## Endogenous peptides in rat hypothalamus, grouped by precursor protein

Hypothalamus punches from adult male Sprague-Dawley rats given saline or a single intravenous cocaine dose were heat-stabilized to block proteolysis. Peptides were extracted with acidified methanol and matched against neuropeptide precursors and signal-peptide-bearing secreted proteins. The entries are therefore precursor proteins represented by their endogenous peptide fragments.

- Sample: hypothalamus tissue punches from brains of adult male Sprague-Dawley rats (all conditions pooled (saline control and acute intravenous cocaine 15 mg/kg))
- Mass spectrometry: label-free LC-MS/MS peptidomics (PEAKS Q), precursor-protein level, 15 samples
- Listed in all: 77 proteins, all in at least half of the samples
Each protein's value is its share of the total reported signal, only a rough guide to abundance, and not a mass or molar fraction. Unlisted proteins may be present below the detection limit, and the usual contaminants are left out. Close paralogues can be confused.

1. Scg2 – Secretogranin-2 [21%]
2. Pcsk1n – ProSAAS [19%]
3. Penk – Proenkephalin-A [12%]
4. Vgf – Neurosecretory protein VGF [11%]
5. Tac1 – Protachykinin-1 [5.1%]
6. Pmch – Pro-MCH [4.6%]
7. Cck – Cholecystokinin [2.6%]
8. Ctsd – Cathepsin D [2.6%]
9. Scg5 – Neuroendocrine protein 7B2 [2.4%]
10. Chga – Chromogranin-A [2.3%]
11. Chgb – Secretogranin-1 [2.2%]
12. Trh – Pro-thyrotropin-releasing hormone [1.8%]
13. Gal – Galanin peptides [1.5%]
14. Scg3 – Secretogranin-3 [1.5%]
15. Hcrt – Hypocretin neuropeptide precursor [1.3%]
16. Ctsb – Cathepsin B [1.2%]
17. Pdyn – Proenkephalin-B [1.1%]
18. Nts – Neurotensin/neuromedin N [0.99%]
19. Sst – Somatostatin [0.74%]
20. Pcsk2 – Neuroendocrine convertase 2 [0.53%]
21. Adcyap1 – Pituitary adenylate cyclase-activating polypeptide [0.49%]
22. Npvf – Pro-FMRFamide-related neuropeptide VF [0.29%]
23. Ctsl – Procathepsin L [0.25%]
24. Ppib – Peptidyl-prolyl cis-trans isomerase B [0.19%]
25. Cbln1 – Cerebellin-1 [0.18%]
26. Avp – Vasopressin-neurophysin 2-copeptin [0.18%]
27. B2m – Beta-2-microglobulin [0.18%]
28. Pnoc – Prepronociceptin [0.16%]
29. Grp – Gastrin-releasing peptide [0.16%]
30. Cartpt – Cocaine- and amphetamine-regulated transcript protein [0.14%]
31. Prlh – Prolactin-releasing peptide [0.12%]
32. Dpp7 – Dipeptidyl peptidase 2 [0.09%]
33. Nucb1 – Nucleobindin-1 [0.079%]
34. Acp2 – Lysosomal acid phosphatase [0.078%]
35. Ppt1 – Palmitoyl-protein thioesterase 1 [0.072%]
36. Nlgn2 – Neuroligin-2 [0.07%]
37. Nenf – Neudesin [0.054%]
38. Serpine2 – Glia-derived nexin [0.046%]
39. Prdx4 – Peroxiredoxin-4 [0.043%]
40. Crh – Corticoliberin [0.041%]
41. Ctsh – Pro-cathepsin H [0.039%]
42. Pam – Peptidylglycine alpha-amidating monooxygenase [0.039%]
43. Ptprn2 – Receptor-type tyrosine-protein phosphatase N2 [0.038%]
44. Clu – Clusterin [0.037%]
45. Ptprn – Receptor-type tyrosine-protein phosphatase-like N [0.034%]
46. Igfbp5 – Insulin-like growth factor-binding protein 5 [0.033%]
47. Pcsk1 – Neuroendocrine convertase 1 [0.031%]
48. Pdgfa – Platelet-derived growth factor subunit A [0.029%]
49. Tpp1 – Tripeptidyl-peptidase 1 [0.02%]
50. Rnase4 – Ribonuclease 4 [0.019%]
51. Nps – Neuropeptide S [0.017%]
52. Cpe – Carboxypeptidase E [0.016%]
53. Nlgn3 – Neuroligin-3 [0.016%]
54. Gnrh1 – Progonadoliberin-1 [0.015%]
55. Adcyap1r1 – Pituitary adenylate cyclase-activating polypeptide type I receptor [0.014%]
56. Npy – Pro-neuropeptide Y [0.011%]
57. Rcn2 – Reticulocalbin-2 [0.01%]
58. Lamp2 – Lysosome-associated membrane glycoprotein 2 [0.0096%]
59. Epdr1 – Mammalian ependymin-related protein 1 [0.0093%]
60. Hsp90b1 – Endoplasmin [0.0089%]
61. Plbd2 – Putative phospholipase B-like 2 [0.0088%]
62. Aga – N(4)-(Beta-N-acetylglucosaminyl)-L-asparaginase [0.0082%]
63. Naga – Alpha-N-acetylgalactosaminidase [0.0079%]
64. Lipa – Lysosomal acid lipase/cholesteryl ester hydrolase [0.0068%]
65. Npff – Pro-FMRFamide-related neuropeptide FF [0.0066%]
66. Hspa5 – Endoplasmic reticulum chaperone BiP [0.006%]
67. Ckmt1 – Creatine kinase U-type, mitochondrial [0.0052%]
68. Lgmn – Legumain [0.0047%]
69. Cd99l2 – CD99 antigen-like protein 2 [0.0044%]
70. Tac3 – Tachykinin-3 [0.0037%]
71. Bace1 – Beta-secretase 1 [0.0036%]
72. Nppc – C-type natriuretic peptide [0.0028%]
73. Itfg1 – T-cell immunomodulatory protein [0.0022%]
74. Atp6ap1 – V-type proton ATPase subunit S1 [0.0011%]
75. Itgb1 – Integrin beta-1 [0.0011%]
76. Sparc – SPARC [0.00065%]
77. Erp29 – Endoplasmic reticulum resident protein 29 [0.00038%]

Granin-family proteins such as secretogranin-2, proSAAS and VGF dominate, alongside precursors typical of hypothalamic neurons. These include pro-MCH, pro-TRH, galanin, hypocretin (orexin), vasopressin and NPVF.